**RHOG (Rho-related GTP-binding protein RhoG), Macaca mulatta**

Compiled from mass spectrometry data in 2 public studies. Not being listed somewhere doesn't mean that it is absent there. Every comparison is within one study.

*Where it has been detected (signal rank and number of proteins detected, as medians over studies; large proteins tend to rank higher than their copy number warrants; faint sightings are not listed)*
  thymus	no. 770 of 6800 (1 study)
  spleen	no. 840 of 6400 (1 study)
  hypothalamus	no. 870 of 6100 (1 study)
  hippocampus	no. 1100 of 5800 (1 study)
  ovary	no. 990 of 4400 (1 study)
  lung	no. 1200 of 6200 (1 study)
  primary visual cortex	no. 690 of 1200 (1 study)
  ileocecum	no. 1400 of 5300 (1 study)
  stomach	no. 1600 of 6600 (1 study)
  duodenum	no. 1500 of 5900 (1 study)
  dorsolateral prefrontal cortex	no. 670 of 1100 (1 study)
  uterus	no. 1400 of 4800 (1 study)
  cecum	no. 1800 of 6500 (1 study)
  supramarginal gyrus	no. 1700 of 6200 (1 study)
  carotid artery	no. 1500 of 4500 (1 study)
  aortic arch	no. 1600 of 4800 (1 study)
  pituitary gland	no. 2300 of 7200 (1 study)
  superior temporal gyrus	no. 2100 of 6000 (1 study)
  frontal pole	no. 2200 of 6000 (1 study)
  femoral vein	no. 1700 of 3300 (1 study)
  pancreas	no. 2200 of 5300 (1 study)
  fallopian tube	no. 2400 of 6400 (1 study)
  adrenal gland	no. 2700 of 7100 (1 study)
  femoral artery	no. 2300 of 3500 (1 study)
  facial skin	no. 2200 of 3400 (1 study)
  thyroid gland	no. 2900 of 5000 (1 study)
  kidney	no. 3500 of 5900 (1 study)
  skin of back	no. 3700 of 5300 (1 study)